**KCNJ11 – ATP-sensitive inward rectifier potassium channel 11, Homo sapiens**

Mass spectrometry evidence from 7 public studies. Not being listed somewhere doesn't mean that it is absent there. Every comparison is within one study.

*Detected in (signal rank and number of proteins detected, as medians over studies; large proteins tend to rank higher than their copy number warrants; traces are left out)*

* skeletal muscle — rank 1800 of 4200 (3 studies, 1500 to 3500)
* TT cells — rank 4400 of 8100 (1 study)
* prefrontal cortex — rank 5700 of 8500 (1 study)

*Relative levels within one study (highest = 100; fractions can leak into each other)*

* ALL-SIL cells 100, DND-41 cells 56, PEER cells 29, CCRF-HSB-2 cells 25, down to KOPN-8 cells 5

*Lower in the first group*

* compound T (48 h) vs DMSO [human NCI-H660 cells]: 1.8-fold (n=3)